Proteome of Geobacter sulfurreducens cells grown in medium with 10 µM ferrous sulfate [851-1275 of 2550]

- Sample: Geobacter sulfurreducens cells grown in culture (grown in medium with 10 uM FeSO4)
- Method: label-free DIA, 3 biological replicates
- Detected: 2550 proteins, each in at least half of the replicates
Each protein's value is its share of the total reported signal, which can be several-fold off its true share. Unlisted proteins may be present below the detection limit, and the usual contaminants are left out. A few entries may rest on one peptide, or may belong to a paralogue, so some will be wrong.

851. GSU0196 (Acyl-CoA thioesterase) — 170 ppm
852. GSU1891 (Response receiver-modulated cyclic diguanylate phosphodiesterase) — 170 ppm
853. hoxL (Bidirectional NAD-reducing hydrogenase, large subunit) — 170 ppm
854. GSU1117 (Response regulator, putative) — 170 ppm
855. GSU3483 (Outer membrane lipoprotein carrier/sorting protein LolA) — 170 ppm
856. cbiL (Cobalt-sirohydrochlorin C20-methyltransferase) — 170 ppm
857. GSU0029 (Nitrilase/amidohydrolase superfamily protein, class 5) — 170 ppm
858. GSU0194 (ADP-ribosylglycohydrolase-related protein) — 170 ppm
859. trpS (Tryptophan--tRNA ligase) — 170 ppm
860. yjeF (Bifunctional NAD(P)H-hydrate repair enzyme) — 170 ppm
861. GSU3391 (Branched-chain amino acid ABC transporter, ATP-binding protein) — 170 ppm
862. yeaZ (Nucleoid maintenance protease YeaZ) — 170 ppm
863. GSU1924 (IPT/TIG domain protein) — 170 ppm
864. GSU1899 (ABC transporter, periplasmic substrate-binding protein, MCE domain-containing) — 170 ppm
865. GSU0027 (Biopolymer transport membrane protein, TolR-related protein) — 170 ppm
866. ltaA (L-allo-threonine aldolase, stereospecific) — 170 ppm
867. def-2 (Peptide deformylase) — 170 ppm
868. GSU1982 (ATPase, putative) — 170 ppm
869. GSU1213 (DUF3300 domain-containing protein) — 170 ppm
870. GSU3244 (Exosortase system-associated protein, TIGR04073 family) — 170 ppm
871. rmlD (dTDP-4-dehydrorhamnose reductase) — 170 ppm
872. GSU2491 (Membrane protein, major facilitator superfamily) — 170 ppm
873. GSU1114 (TPR domain lipoprotein) — 170 ppm
874. ymdB (O-acetyl-ADP-ribose deacetylase) — 170 ppm
875. glpK (Glycerol kinase) — 170 ppm
876. GSU0877 (Response regulator, PilZ domain-containing) — 170 ppm
877. nfnA (NADH-dependent ferredoxin:NADP+ oxidoreductase, alpha subunit) — 170 ppm
878. hybB (Periplasmically oriented, membrane-bound) — 170 ppm
879. GSU2969 (Sensor diguanylate cyclase, PAS domain-containing) — 170 ppm
880. rny (Ribonuclease Y) — 160 ppm
881. mnmG (tRNA uridine 5-carboxymethylaminomethyl modification enzyme MnmG) — 160 ppm
882. ispG (4-hydroxy-3-methylbut-2-en-1-yl diphosphate synthase (flavodoxin)) — 160 ppm
883. GSU1972 (N-acetylneuraminate cytidylyltransferase) — 160 ppm
884. GSU2254 (UDP-glucose--lipopolysaccharide core heptose I 4-beta-glucosyltransferase) — 160 ppm
885. GSU2975 (Pyrophosphate phospho-hydrolase) — 160 ppm
886. dxs2 (1-deoxy-D-xylulose-5-phosphate synthase 2) — 160 ppm
887. rnr (Ribonuclease R) — 160 ppm
888. tdcB (L-threonine ammonia-lyase) — 160 ppm
889. GSU1878 (Histidine kinase) — 160 ppm
890. GSU0949 (Efflux pump, RND family, membrane fusion protein) — 160 ppm
891. GSU0926 (ABC transporter, periplasmic substrate-binding protein, MCE domain-containing) — 160 ppm
892. glgA1 (Glycogen synthase 1) — 160 ppm
893. GSU0562 (RibD_C domain-containing protein) — 160 ppm
894. coaX (Type III pantothenate kinase) — 160 ppm
895. asnS (Asparagine--tRNA ligase) — 160 ppm
896. GSU2528 (FecR domain protein) — 160 ppm
897. GSU3238 (Ferredoxin, Rieske superfamily) — 160 ppm
898. GSU2651 (Amino acid ABC transporter, ATP-binding protein) — 160 ppm
899. GSU0882 (ABC transporter, periplasmic substrate-binding protein) — 160 ppm
900. moaB (Molybdopterin adenylyltransferase MoaB, putative) — 160 ppm
901. GSU0283 (Histidine kinase) — 160 ppm
902. gppA-1 (PppGpp 5'-phosphohydrolase and exopolyphosphatase, putative) — 160 ppm
903. GSU0596 (Response receiver) — 160 ppm
904. queE (7-carboxy-7-deazaguanine synthase) — 160 ppm
905. GSU3370 (Helix-turn-helix transcriptional regulator, GntR family) — 160 ppm
906. cbiA (Cobyrinate a,c-diamide synthase) — 160 ppm
907. GSU2611 (Uncharacterized protein) — 160 ppm
908. vorD (2-oxoacid:ferredoxin oxidoreductase, ferredoxin subunit) — 160 ppm
909. GSU0841 (Sigma-54-dependent transcriptional response regulator) — 150 ppm
910. pfkA (ATP-dependent 6-phosphofructokinase) — 150 ppm
911. GSU0972 (ATPase, AAA family) — 150 ppm
912. GSU3382 (Uncharacterized protein) — 150 ppm
913. GSU0233 (UPF0502 protein GSU0233) — 150 ppm
914. GSU0443 (Ribonuclease D, putative) — 150 ppm
915. lptA (Lipopolysaccharide export system protein LptA) — 150 ppm
916. cobC (Adenosylcobalamin-5'-phosphate phosphatase, putative) — 150 ppm
917. metF-2 (5,10-methylenetetrahydrofolate reductase) — 150 ppm
918. GSU1214 (Helix-turn-helix SAM-dependent methyltransferase) — 150 ppm
919. GSU1626 (Helix-turn-helix transcriptional regulator, GntR family) — 150 ppm
920. argA (Amino-acid acetyltransferase) — 150 ppm
921. asnB (Asparagine synthetase) — 150 ppm
922. rpmJ (50S ribosomal protein L36) — 150 ppm
923. GSU2523 (Helix-turn-helix transcriptional regulator, LysR family) — 150 ppm
924. GSU1743 (Lipoprotein, putative) — 150 ppm
925. pilB (Type IV pilus biogenesis ATPase PilB) — 150 ppm
926. GSU0680 (DUF748 repeat protein) — 150 ppm
927. mqnD (1,4-dihydroxy-6-naphtoate synthase) — 150 ppm
928. GSU1245 (Ketose-1,6-bisphosphate aldolase, class II, putative) — 150 ppm
929. GSU1696 (MoxR family ATPase) — 150 ppm
930. GSU2231 (PSP1 superfamily protein) — 150 ppm
931. galT (UDP-glucose--hexose-1-phosphate uridylyltransferase) — 150 ppm
932. ppcA (Cytochrome c) — 150 ppm
933. GSU2063 (Metal-dependent phosphohydrolase, HDOD domain-containing) — 150 ppm
934. GSU1708 (Metal-dependent hydrolase, subgroup D) — 150 ppm
935. GSU0614 (Heme exporter protein C) — 150 ppm
936. GSU1850 (Glyco_hydro_cc domain-containing protein) — 150 ppm
937. GSU0591 (Cytochrome c) — 150 ppm
938. aroE (Shikimate dehydrogenase (NADP(+))) — 150 ppm
939. GSU1367 (Transcriptional regulator, AbiEi antitoxin, Type IV TA system) — 150 ppm
940. GSU3519 (Cold shock DNA/RNA-binding protein) — 150 ppm
941. ltaE (L-threonine aldolase) — 150 ppm
942. GSU1990 (Histidine kinase) — 150 ppm
943. GSU2136 (Efflux pump, RND family, membrane fusion protein) — 150 ppm
944. selA (L-seryl-tRNA(Sec) selenium transferase) — 150 ppm
945. GSU2309 (Metal-dependent hydrolase, beta-lactamase superfamily) — 150 ppm
946. GSU2444 (Histidine kinase) — 150 ppm
947. mutS2 (Endonuclease MutS2) — 150 ppm
948. rluB (Pseudouridine synthase) — 150 ppm
949. GSU2781 (Efflux pump, RND family, membrane fusion protein) — 150 ppm
950. GSU1564 (Glu/Leu/Phe/Val dehydrogenase superfamily protein) — 150 ppm
951. fur (Ferric uptake regulation protein) — 150 ppm
952. topA (DNA topoisomerase 1) — 140 ppm
953. GSU3116 (1-acyl-sn-glycerol-3-phosphate acyltransferase) — 140 ppm
954. GSU2795 (Electron transfer flavoprotein-associated cytochrome b and iron-sulfur cluster-binding oxidoreductase) — 140 ppm
955. secG (Protein-export membrane protein SecG) — 140 ppm
956. GSU2248 (Methyltransferase type 11 domain-containing protein) — 140 ppm
957. GSU3265 (Sulfite reductase, assimilatory) — 140 ppm
958. GSU2928 (PhageMetallopep domain-containing protein) — 140 ppm
959. GSU2985 (Divalent manganese/zinc ABC transporter, ATP-binding protein) — 140 ppm
960. GSU1129 (Sigma-54-dependent transcriptional response regulator) — 140 ppm
961. pcm (Protein-L-isoaspartate O-methyltransferase) — 140 ppm
962. GSU2324 (Putative_PNPOx domain-containing protein) — 140 ppm
963. GSU2190 (Aldolase domain protein) — 140 ppm
964. GSU2216 (HEAT-like repeat-containing protein) — 140 ppm
965. GSU1556 (Lipoprotein, putative) — 140 ppm
966. vorB (2-oxoacid:ferredoxin oxidoreductase, thiamin diphosphate-binding subunit) — 140 ppm
967. GSU3442 (Uroporphyrin-III methyltransferase) — 140 ppm
968. GSU0981 (LysM domain-containing protein) — 140 ppm
969. GSU1839 (Phosphatase/phosphohexomutase-related hydrolase) — 140 ppm
970. GSU0157 (Lipoprotein, putative) — 140 ppm
971. ogt (Methylated-DNA--[protein]-cysteine S-methyltransferase) — 140 ppm
972. coaE (Dephospho-CoA kinase) — 140 ppm
973. GSU0601 (Glycoside hydrolase, putative) — 140 ppm
974. GSU2082 (Thymidine diphospho-4-keto-rhamnose 3,5-epimerase) — 140 ppm
975. GSU3203 (Outer membrane lipoprotein carrier/sorting protein LolA) — 140 ppm
976. murI (Glutamate racemase) — 140 ppm
977. GSU1950 (Adenylyltransferase, putative) — 140 ppm
978. tex (S1 RNA-binding domain-containing transcriptional accessory protein) — 140 ppm
979. GSU0287 (Cyclic diguanylate phosphodiesterase) — 140 ppm
980. pulQ (Type II secretion system secretin lipoprotein PulQ) — 140 ppm
981. GSU0816 (Organic solvent tolerance ABC transporter, ATP-binding protein) — 140 ppm
982. GSU0008 (Histidine kinase) — 140 ppm
983. GSU1884 (Nucleotide-binding protein GSU1884) — 140 ppm
984. GSU1345 (Winged helix-turn-helix transcriptional regulator, Rrf2 family) — 140 ppm
985. GSU1472 (PATAN domain protein) — 140 ppm
986. dnaA (Chromosomal replication initiator protein DnaA) — 140 ppm
987. ftsY (Signal recognition particle receptor FtsY) — 140 ppm
988. lpdA-1 (Dihydrolipoyl dehydrogenase) — 140 ppm
989. tsaD (tRNA N6-adenosine threonylcarbamoyltransferase) — 140 ppm
990. cse4 (CRISPR processing complex protein CasC) — 130 ppm
991. lon-2 (Lon protease) — 130 ppm
992. GSU1973 (Acyltransferase, left-handed parallel beta-helix (Hexapeptide repeat) family) — 130 ppm
993. iscR-2 (Helix-turn-helix iron-sulfur cluster-binding transcriptional regulator IscR) — 130 ppm
994. GSU0182 (Lipoprotein, putative) — 130 ppm
995. GSU1025 (Hydrogenase-4 component G) — 130 ppm
996. GSU2536 (Dienelactone hydrolase family protein) — 130 ppm
997. secF (Protein-export membrane protein SecF) — 130 ppm
998. rpmG (50S ribosomal protein L33) — 130 ppm
999. alr (Alanine racemase) — 130 ppm
1000. GSU2133 (Lipoprotein, putative) — 130 ppm
1001. rsmH (Ribosomal RNA small subunit methyltransferase H) — 130 ppm
1002. mcp64H-2 (Methyl-accepting chemotaxis sensory transducer, class 40+24H) — 130 ppm
1003. GSU1658 (Response receiver-modulated diguanylate cyclase) — 130 ppm
1004. GSU0237 (Dehydratase, NodN/MaoC domain-containing, putative) — 130 ppm
1005. GSU1958 (Polysaccharide deacetylase domain protein) — 130 ppm
1006. GSU0698 (HEAT-like repeat-containing protein) — 130 ppm
1007. GSU2666 (Transcriptional regulator, TetR family) — 130 ppm
1008. GSU3349 (Cyclase/hydrolase, putative) — 130 ppm
1009. GSU1409 (NifU-like domain protein) — 130 ppm
1010. GSU0177 (Acetyltransferase, putative) — 130 ppm
1011. GSU2724 (Cytochrome c) — 130 ppm
1012. GSU0996 (SAP domain protein) — 130 ppm
1013. GSU1788 (NHL repeat domain lipoprotein) — 130 ppm
1014. GSU0808 (Diguanylate cyclase, CAP_ED domain-containing) — 130 ppm
1015. GSU1996 (Cytochrome c) — 130 ppm
1016. putA (Bifunctional protein PutA) — 130 ppm
1017. cheY64H-2 (Response receiver CheY associated with MCPs of classes 40H and 40+24H) — 130 ppm
1018. GSU2906 (Cupin superfamily barrel domain protein) — 130 ppm
1019. resA (Apocytochrome c disulfide reductase lipoprotein ResA) — 130 ppm
1020. GSU0476 (SAM-dependent methyltransferase) — 130 ppm
1021. omcF (Lipoprotein cytochrome c, 1 heme-binding site) — 130 ppm
1022. GSU1250 (Sigma-54-dependent transcriptional response regulator) — 130 ppm
1023. ftsX (Cell division protein FtsX) — 130 ppm
1024. GSU1966 (Aminopeptidase) — 130 ppm
1025. GSU1698 (TPR domain protein) — 130 ppm
1026. GSU1581 (A-adding tRNA nucleotidyltransferase) — 130 ppm
1027. GSU2698 (Transcriptional regulator, TetR family) — 130 ppm
1028. GSU1160 (Quinol oxidase) — 130 ppm
1029. map (Methionine aminopeptidase) — 130 ppm
1030. pilN (Type IV pilus biogenesis protein PilN) — 120 ppm
1031. hpnJ (Radical SAM domain iron-sulfur cluster-binding oxidoreductase with cobalamin-binding-like domain) — 120 ppm
1032. GSU0202 (Dehydrogenase molybdenum cofactor insertion protein) — 120 ppm
1033. GSU3549 (Uncharacterized protein) — 120 ppm
1034. GSU0973 (Pvc16 N-terminal domain-containing protein) — 120 ppm
1035. hdrG (Heterodisulfide oxidoreductase, iron-sulfur cluster-binding subunit G) — 120 ppm
1036. pulM (Type II secretion system ATPase PulM, putative) — 120 ppm
1037. GSU1904 (AMP nucleosidase) — 120 ppm
1038. GSU2333 (UPF0182 protein GSU2333) — 120 ppm
1039. obg (GTPase Obg) — 120 ppm
1040. lepB (Signal peptidase I) — 120 ppm
1041. rhlE-2 (ATP-dependent RNA helicase RhlE) — 120 ppm
1042. GSU1210 (Metal-dependent hydrolase, beta-lactamase superfamily) — 120 ppm
1043. GSU0943 (PilZ domain protein) — 120 ppm
1044. lolE (Lipoprotein release ABC transporter, membrane protein) — 120 ppm
1045. GSU3152 (PAS domain protein) — 120 ppm
1046. GSU1565 (Uncharacterized protein) — 120 ppm
1047. GSU1246 (Deoxyguanosinetriphosphate triphosphohydrolase-like protein) — 120 ppm
1048. GSU0599 (Histidine kinase) — 120 ppm
1049. htpX (Protease HtpX homolog) — 120 ppm
1050. trx-2 (Thioredoxin family protein) — 120 ppm
1051. folP (Dihydropteroate synthase) — 120 ppm
1052. purE-1 (N5-carboxyaminoimidazole ribonucleotide mutase) — 120 ppm
1053. GSU2086 (Deoxyhypusine synthase) — 120 ppm
1054. GSU1701 (Bis-adenosyl-polyphosphate hydrolase, FHIT domain-containing) — 120 ppm
1055. nfeD (Membrane-bound serine protease NfeD, long form) — 120 ppm
1056. GSU3255 (Glycoside hydrolase, family 57) — 120 ppm
1057. wbjB (UDP-galactose 4-epimerase) — 120 ppm
1058. GSU3332 (Lipoprotein cytochrome c) — 120 ppm
1059. metF-1 (Methylenetetrahydrofolate reductase) — 120 ppm
1060. uxs (UDP-glucuronate decarboxylase) — 120 ppm
1061. otsB (Trehalose 6-phosphate phosphatase) — 120 ppm
1062. GSU0963 (Sigma-54-dependent transcriptional response regulator) — 120 ppm
1063. GSU0014 (DnaJ-related molecular chaperone) — 120 ppm
1064. GSU1121 (FAD-dependent oxidoreductase, putative) — 120 ppm
1065. GSU1930 (GTP-binding domain protein) — 120 ppm
1066. cydA (Cytochrome bd menaquinol oxidase, subunit I) — 120 ppm
1067. GSU2991 (Histidine kinase) — 120 ppm
1068. aspA (Aspartate ammonia-lyase) — 120 ppm
1069. GSU1351 (Sulfite reductase subunit, putative) — 120 ppm
1070. thiL (Thiamine-monophosphate kinase) — 120 ppm
1071. xapD (ABC transporter, ATP-binding protein) — 120 ppm
1072. thiF-1 (Thiamin biosynthesis thiocarboxylate synthase) — 120 ppm
1073. GSU1291 (Response regulator, putative) — 120 ppm
1074. hypF (Carbamoyltransferase HypF) — 120 ppm
1075. GSU1868 (Cysteine desulfurase) — 120 ppm
1076. GSU0809 (Carbonic anhydrase, beta-family, clade D) — 120 ppm
1077. GSU3362 (Uncharacterized protein) — 120 ppm
1078. gluQ (Glutamyl-Q tRNA(Asp) synthetase) — 120 ppm
1079. GSU0165 (ATPase AAA-type core domain-containing protein) — 120 ppm
1080. rsbW (Anti-sigma factor, protein serine/threonine kinase) — 120 ppm
1081. GSU2447 (TPR-related repeat protein) — 120 ppm
1082. trpA (Tryptophan synthase alpha chain) — 120 ppm
1083. cysE-2 (Serine acetyltransferase) — 120 ppm
1084. GSU1456 (Tetratricopeptide repeat protein) — 120 ppm
1085. hdrA (Heterodisulfide oxidoreductase, FAD-binding and iron-sulfur cluster-binding subunit A) — 120 ppm
1086. GSU0735 (Helix-turn-helix transcriptional regulator, MerR family, PTSIIA domain-containing) — 120 ppm
1087. GSU0989 (NHL repeat domain protein) — 120 ppm
1088. thiDE (Thiamine biosynthesis bifunctional protein ThiED) — 120 ppm
1089. pepF (Oligoendopeptidase F) — 120 ppm
1090. otsA (Trehalose-6-phosphate synthase) — 120 ppm
1091. malQ (4-alpha-glucanotransferase) — 120 ppm
1092. acrA (Efflux pump, RND family, membrane fusion lipoprotein) — 120 ppm
1093. GSU2213 (GAF domain protein) — 120 ppm
1094. fabG-1 (3-oxoacyl-(Acyl carrier protein) reductase) — 120 ppm
1095. GSU2442 (RelA/SpoT domain protein) — 120 ppm
1096. cheY40H-3 (Response receiver CheY associated with MCPs of class 40H) — 120 ppm
1097. yfiO (Outer membrane protein assembly factor BamD) — 120 ppm
1098. GSU1331 (Metal ion efflux pump, RND family, membrane fusion protein) — 120 ppm
1099. GSU1961 (Glycosyltransferase) — 120 ppm
1100. metK-2 (ATP--methionine S-adenosyltransferase) — 120 ppm
1101. gltS (Ferredoxin/NAD(P)H-dependent glutamate synthase, large subunit) — 120 ppm
1102. GSU2782 (Efflux pump, RND family, inner membrane protein, AcrB/AcrD/AcrF family) — 120 ppm
1103. GSU3192 (ATP-independent chaperone, alpha-crystallin/Hsp20 family) — 120 ppm
1104. GSU3504 (WYL domain-containing protein) — 120 ppm
1105. mutS (DNA mismatch repair protein MutS) — 120 ppm
1106. rnj (Ribonuclease J) — 120 ppm
1107. mcp40H-1 (GAF sensor methyl-accepting chemotaxis sensory transducer, class 40H) — 110 ppm
1108. GSU2101 (Glycerol dehydratase) — 110 ppm
1109. ptsI (Phosphoenolpyruvate-protein phosphotransferase) — 110 ppm
1110. GSU2621 (Cell division protein, SpoIID family, putative) — 110 ppm
1111. GSU1420 (rRNA methyltransferase, YqxC-related, putative) — 110 ppm
1112. pilY1-1 (Type IV pilus assembly protein PilY1) — 110 ppm
1113. pilR (Sigma-54-dependent transcriptional response regulator PilR) — 110 ppm
1114. GSU0493 (FAD-dependent pyridine nucleotide-disulfide oxidoreductase family protein) — 110 ppm
1115. GSU2282 (CBS and CorC_HlyC domain protein) — 110 ppm
1116. mqnC-2 (Aminodeoxyfutalosine synthase) — 110 ppm
1117. cbiH (Cobyric acid synthase) — 110 ppm
1118. GSU3320 (SAM-dependent methyltransferase, putative) — 110 ppm
1119. GSU3404 (Amino acid ABC transporter, ATP-binding protein) — 110 ppm
1120. rlmL (23S rRNA (2-N-methyl-G2445)-methyltransferase, putative) — 110 ppm
1121. ubiE (Ubiquinone/menaquinone biosynthesis C-methyltransferase UbiE) — 110 ppm
1122. pilT-1 (Twitching motility pilus retraction protein) — 110 ppm
1123. ylxRQ (RNA-binding protein YlxRQ, putative) — 110 ppm
1124. frx-4 (Ferredoxin) — 110 ppm
1125. GSU3112 (FtsK/SpoIIIE domain protein) — 110 ppm
1126. GSU1707 (Pyridoxal-5'-phosphate-dependent decarboxylase) — 110 ppm
1127. GSU1148 (Histidine kinase) — 110 ppm
1128. GSU0794 (FAD-dependent pyridine nucleotide-disulfide oxidoreductase family protein, rhodanese homology domain-containing) — 110 ppm
1129. GSU1333 (YtkA-like domain-containing protein) — 110 ppm
1130. nfnB (NADH-dependent ferredoxin:NADP+ oxidoreductase, beta subunit) — 110 ppm
1131. dut (Deoxyuridine 5'-triphosphate nucleotidohydrolase) — 110 ppm
1132. hypA (Hydrogenase maturation factor HypA) — 110 ppm
1133. GSU0173 (Cupin superfamily barrel domain protein) — 110 ppm
1134. uge (UDP-galacturonate 4-epimerase) — 110 ppm
1135. GSU0983 (Phage tail spike protein, putative) — 110 ppm
1136. gspL (Type II secretion system protein GspL, putative) — 110 ppm
1137. GSU0106 (Chromosome partitioning ATPase Soj) — 110 ppm
1138. prfC (Peptide chain release factor 3) — 110 ppm
1139. GSU2639 (Uncharacterized protein) — 110 ppm
1140. GSU0459 (3-oxoacyl-(Acyl carrier protein) synthase-related protein) — 110 ppm
1141. rseP (Zinc metalloprotease) — 110 ppm
1142. cbiD (Cobalt-precorrin-5B C(1)-methyltransferase) — 110 ppm
1143. ehrB (Ech-hydrogenase-related complex, NuoH-like integral membrane subunit) — 110 ppm
1144. GSU0976 (Phage tail tube protein gp19, putative) — 110 ppm
1145. GSU2108 (BREX system P-loop protein BrxC) — 110 ppm
1146. GSU2187 (ABC transporter, membrane protein) — 110 ppm
1147. GSU3376 (Response receiver-modulated diguanylate cyclase) — 110 ppm
1148. mnmA (tRNA-specific 2-thiouridylase MnmA) — 110 ppm
1149. GSU1247 (Lipoprotein) — 110 ppm
1150. GSU0885 (BioD and DRTGG domain protein) — 110 ppm
1151. glnD (Bifunctional uridylyltransferase/uridylyl-removing enzyme) — 110 ppm
1152. GSU2507 (Histidine kinase) — 110 ppm
1153. xapB (Membrane protein, putative) — 110 ppm
1154. GSU0570 (SAM-dependent methyltransferase, putative) — 110 ppm
1155. rlmB (23S rRNA (2'-O-methyl-G2251)-methyltransferase) — 110 ppm
1156. GSU2455 (Uncharacterized protein) — 110 ppm
1157. GSU3309 (ATPase, AAA_5 family) — 110 ppm
1158. GSU2243 (UDP-N-acetylglucosamine 2-epimerase) — 110 ppm
1159. fgrL (Histidine kinase) — 110 ppm
1160. GSU1120 (Response receiver) — 110 ppm
1161. pdhA (Pyruvate dehydrogenase E1 component subunit alpha) — 110 ppm
1162. GSU0874 (YhdP central domain-containing protein) — 110 ppm
1163. GSU1869 (Lipoprotein, putative) — 110 ppm
1164. hpnN (Efflux pump, RND superfamily, putative) — 110 ppm
1165. GSU2922 (Germane superfamily protein) — 110 ppm
1166. GSU3358 (Uncharacterized protein) — 110 ppm
1167. msrA (Peptide methionine sulfoxide reductase MsrA) — 110 ppm
1168. GSU1072 (Helix-turn-helix transcriptional regulator, IclR family) — 110 ppm
1169. GSU0679 (SAM-dependent methyltransferase) — 100 ppm
1170. GSU3140 (Peptidase lipoprotein, M1 superfamily, putative) — 100 ppm
1171. yjeK (Translation elongation factor P-lysyl-lysine 2,3-aminomutase) — 100 ppm
1172. ffh (Signal recognition particle protein) — 100 ppm
1173. GSU1014 (Smr domain protein) — 100 ppm
1174. GSU0141 (Putative nickel insertion protein) — 100 ppm
1175. GSU0640 (DUF3343 domain-containing protein) — 100 ppm
1176. csb2 (CRISPR-associated protein Csb2) — 100 ppm
1177. GSU3344 (ATPase, AAA family) — 100 ppm
1178. rtcB (RNA-splicing ligase RtcB) — 100 ppm
1179. GSU1964 (Uncharacterized protein) — 100 ppm
1180. tatB (Sec-independent protein translocase protein TatA) — 100 ppm
1181. GSU0468 (Magnetosome protein MamS/MamX domain-containing protein) — 100 ppm
1182. GSU0992 (Uncharacterized protein) — 100 ppm
1183. GSU2792 (SAM-dependent methyltransferase, putative) — 100 ppm
1184. GSU0986 (Phage baseplate outer wedge protein (Acidic lysozyme), putative) — 100 ppm
1185. GSU1448 (Metal-dependent phosphoesterase, PHP family) — 100 ppm
1186. GSU1984 (Polysaccharide chain length determinant protein) — 100 ppm
1187. GSU2829 (DNA photolyase) — 100 ppm
1188. GSU1965 (Polysaccharide pyruvyl transferase-related domain protein) — 100 ppm
1189. ribE (Riboflavin synthase) — 100 ppm
1190. GSU2183 (Fic family protein) — 100 ppm
1191. GSU0084 (Aminotransferase) — 100 ppm
1192. GSU1316 (Response regulator sensor, GAF domain-containing) — 100 ppm
1193. ppk (Polyphosphate kinase) — 100 ppm
1194. hdrE (Heterodisulfide oxidoreductase, iron-sulfur cluster-binding subunit E) — 100 ppm
1195. rluD (Pseudouridine synthase) — 100 ppm
1196. selU (tRNA (5-carboxymethylaminomethyl-2-seleno-U34)-2-selenouridine synthase) — 100 ppm
1197. GSU1686 (Deoxycytidylate deaminase) — 100 ppm
1198. GSU1127 (Uncharacterized protein) — 100 ppm
1199. ruvB (Holliday junction branch migration complex subunit RuvB) — 100 ppm
1200. fliC (Flagellin) — 100 ppm
1201. yjiM ((R)-2-hydroxyacyl-CoA dehydratase YjiM) — 100 ppm
1202. GSU3361 (Transglutaminase domain protein) — 100 ppm
1203. gpmA (2,3-bisphosphoglycerate-dependent phosphoglycerate mutase) — 100 ppm
1204. iorB-2 (Indolepyruvate:ferredoxin oxidoreductase, beta subunit) — 100 ppm
1205. ftsH-1 (ATP-dependent zinc metalloprotease FtsH) — 100 ppm
1206. GSU2255 (Uncharacterized protein) — 100 ppm
1207. GSU0720 (Desulfoferrodoxin, putative) — 100 ppm
1208. GSU0504 (DUF190 domain-containing protein) — 100 ppm
1209. GSU0671 (RNA pseudouridine synthase, RluA family) — 99 ppm
1210. GSU2009 (Branched-chain amino acid ABC transporter, ATP-binding protein) — 99 ppm
1211. GSU2610 (LysM domain protein) — 99 ppm
1212. glcF-1 (Glycolate oxidase iron-sulfur subunit) — 99 ppm
1213. ftsE (Cell division ATP-binding protein FtsE) — 99 ppm
1214. GSU2191 (Aldehyde:ferredoxin oxidoreductase, tungsten-containing) — 98 ppm
1215. mcp34H-6 (Methyl-accepting chemotaxis sensory transducer, class 34H) — 98 ppm
1216. GSU0511 (Leucyl aminopeptidase-related protein) — 98 ppm
1217. GSU0073 (Outer membrane protein, putative) — 98 ppm
1218. hprA (Hydroxypyruvate reductase, putative) — 98 ppm
1219. GSU1446 (Radical SAM domain iron-sulfur cluster-binding oxidoreductase) — 98 ppm
1220. pilT-2 (Twitching motility pilus retraction protein) — 98 ppm
1221. rsmA (Ribosomal RNA small subunit methyltransferase A) — 98 ppm
1222. GSU1220 (Response regulator, GspIIEN domain-containing) — 98 ppm
1223. GSU0137 (PilZ domain protein) — 98 ppm
1224. rpe (Ribulose-phosphate 3-epimerase) — 98 ppm
1225. moeA (Molybdopterin molybdenumtransferase) — 97 ppm
1226. GSU0286 (HEAT-like repeat-containing protein) — 97 ppm
1227. GSU1768 (ParA family protein) — 97 ppm
1228. GSU3243 (Exosortase system-associated protein, TIGR04073 family) — 97 ppm
1229. GSU1188 (Rhomboid-related membrane protein) — 97 ppm
1230. mqnC-1 (Cyclic dehypoxanthine futalosine synthase) — 97 ppm
1231. GSU2146 (DUF302 domain-containing protein) — 97 ppm
1232. dnaB (Replicative DNA helicase) — 96 ppm
1233. GSU3313 (Thiolase, putative) — 96 ppm
1234. rimP (Ribosome maturation factor RimP) — 96 ppm
1235. GSU1408 (Iron-sulfur cluster carrier protein) — 96 ppm
1236. GSU3144 (SAM-dependent methyltransferase, putative) — 96 ppm
1237. GSU2710 (Znf/thioredoxin_put domain-containing protein) — 95 ppm
1238. GSU2062 (Response receiver-modulated nucleotide cyclase, GGDEF-related domain-containing) — 95 ppm
1239. sucA (Oxoglutarate dehydrogenase (succinyl-transferring)) — 95 ppm
1240. lpxC (UDP-3-O-acyl-N-acetylglucosamine deacetylase) — 95 ppm
1241. GSU1945 (Repeat-containing protein) — 95 ppm
1242. GSU0700 (Response receiver sensor protein serine/threonine phosphatase, PP2C family, PAS and PAS domain-containing) — 95 ppm
1243. GSU0470 (Sigma-54-dependent transcriptional response regulator) — 95 ppm
1244. GSU1830 (MEMO1 family protein GSU1830) — 94 ppm
1245. lolD (Lipoprotein-releasing system ATP-binding protein LolD) — 94 ppm
1246. psd (Phosphatidylserine decarboxylase proenzyme) — 94 ppm
1247. GSU2302 (HAD superfamily hydrolase) — 94 ppm
1248. GSU2956 (Redox-active disulfide protein 2) — 94 ppm
1249. gppA-2 (PppGpp 5'-phosphohydrolase and exopolyphosphatase, HD domain-containing) — 94 ppm
1250. tolB (Tol-Pal system protein TolB) — 94 ppm
1251. GSU2201 (Cytochrome c) — 94 ppm
1252. acpS (Holo-[acyl-carrier-protein] synthase) — 94 ppm
1253. GSU1161 (Efflux pump, RND family, membrane fusion protein) — 93 ppm
1254. GSU3003 (Rubrerythrin diiron-binding domain-containing protein) — 93 ppm
1255. GSU0798 (Amino acid ABC transporter, ATP-binding protein) — 93 ppm
1256. rsmB (16S rRNA m5C967 methyltransferase) — 93 ppm
1257. GSU1015 (Uncharacterized protein) — 93 ppm
1258. surE (5'-nucleotidase SurE) — 93 ppm
1259. GSU2105 (Lon proteolytic domain-containing protein) — 93 ppm
1260. GSU3079 (Uncharacterized protein) — 92 ppm
1261. rpoS (RNA polymerase sigma-38 factor, stationary phase) — 92 ppm
1262. glgP (Alpha-1,4 glucan phosphorylase) — 92 ppm
1263. GSU3266 (DNA helicase) — 92 ppm
1264. modA (Molybdate ABC transporter, periplasmic molybdate-binding protein) — 92 ppm
1265. relA (GTP/GDP 3'-pyrophosphokinase and (P)ppGpp 3'-pyrophosphohydrolase) — 92 ppm
1266. pheA (Bifunctional chorismate mutase/prephenate dehydratase) — 92 ppm
1267. GSU2093 (ABC transporter, ATP-binding protein) — 91 ppm
1268. ehrA-1 (Ech-hydrogenase-related complex, NuoL-like integral membrane subunit) — 91 ppm
1269. birA (Bifunctional ligase/repressor BirA) — 91 ppm
1270. nuoG-2 (NADH-quinone oxidoreductase) — 91 ppm
1271. GSU2426 (McbC-like oxidoreductase for polypeptide thioester cyclization) — 91 ppm
1272. folE2 (GTP cyclohydrolase FolE2) — 91 ppm
1273. hprK (HPr kinase/phosphorylase) — 91 ppm
1274. trxB (Thioredoxin reductase) — 90 ppm
1275. GSU1901 (GWxTD domain-containing protein) — 90 ppm